## Staphylococcus aureus menD (2-succinyl-5-enolpyruvyl-6-hydroxy-3-cyclohexene-1-carboxylate synthase) [Q2FZL7]

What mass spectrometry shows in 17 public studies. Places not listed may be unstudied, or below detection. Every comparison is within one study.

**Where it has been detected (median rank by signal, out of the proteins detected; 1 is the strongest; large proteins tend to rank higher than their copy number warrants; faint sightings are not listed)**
cultured cells	no. 670 of 1400 (17 studies, middle half 480 to 890)

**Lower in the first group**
Staphylococcus aureus Newman cells recovered from titanium discs after 24 h | nanopillar surface NW-850-5 vs smooth titanium control surface | 2.1× (n=3)

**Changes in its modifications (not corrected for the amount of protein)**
S33 phosphorylation (Q2FZL7): Staphylococcus aureus cultures exposed to acidic DMEM | stp deletion vs wild type | 1.8× lower (n=4)